STAG2, Cohesin subunit SA in Sus scrofa [A0A286ZJX5]

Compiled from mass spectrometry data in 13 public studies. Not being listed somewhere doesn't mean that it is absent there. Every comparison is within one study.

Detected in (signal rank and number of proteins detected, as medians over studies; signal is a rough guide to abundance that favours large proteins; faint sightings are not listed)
• granulosa cells; no. 1500 of 3700 (2 studies, 1100 to 1800)
• peripheral blood mononuclear cells; no. 1300 of 2800 (1 study)
• pancreatic ductal organoids; no. 2400 of 8300 (1 study)
• stomach fundus; no. 1700 of 2400 (1 study)
• lung; no. 3000 of 6100 (1 study)
• anterior pituitary cells; no. 3100 of 6400 (1 study)
• lung; no. 2700 of 4600 (1 study)
• pituitary gland; no. 3200 of 6400 (1 study)
• kidney; no. 2300 of 3300 (1 study)
• endometrium; no. 3100 of 5100 (1 study)
• pancreas; no. 3800 of 6500 (2 studies, 3800 to 3900)